NUDCD3 – NudC domain containing 3 in Chlorocebus sabaeus

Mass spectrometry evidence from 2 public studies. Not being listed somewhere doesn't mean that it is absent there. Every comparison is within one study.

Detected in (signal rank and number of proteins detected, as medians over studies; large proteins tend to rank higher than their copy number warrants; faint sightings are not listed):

• Vero E6 cells (Chlorocebus sabaeus with Severe acute respiratory syndrome coronavirus 2): #2400 of 4300 (1 study)
• COS-7 cells: #3600 of 7900 (1 study)
• Vero E6 cells: #2700 of 4000 (1 study)